== PYGL (Alpha-1,4 glucan phosphorylase) in Equus caballus [A0A9L0TSV9] ==

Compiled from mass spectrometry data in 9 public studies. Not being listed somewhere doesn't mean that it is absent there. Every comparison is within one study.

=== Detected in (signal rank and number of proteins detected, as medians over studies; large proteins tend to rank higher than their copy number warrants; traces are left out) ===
  myofibroblasts: no. 180 of 3200 (1 study)
  yolk sac fluid: no. 130 of 660 (1 study)
  articular cartilage: no. 440 of 3000 (1 study)
  right ventricle: no. 730 of 4600 (1 study)
  endometrium: no. 500 of 2000 (1 study)
  synovial fluid: no. 330 of 670 (1 study)
  right atrium: no. 920 of 3900 (2 studies, 580 to 1300)
  superficial digital flexor tendon: no. 1100 of 4600 (1 study)
  deep digital flexor tendon: no. 1100 of 3900 (1 study)
  common digital extensor tendon: no. 1200 of 3800 (1 study)
  left ventricle: no. 1200 of 3600 (2 studies, 860 to 1600)
  left atrium: no. 1300 of 3100 (3 studies, 780 to 1500)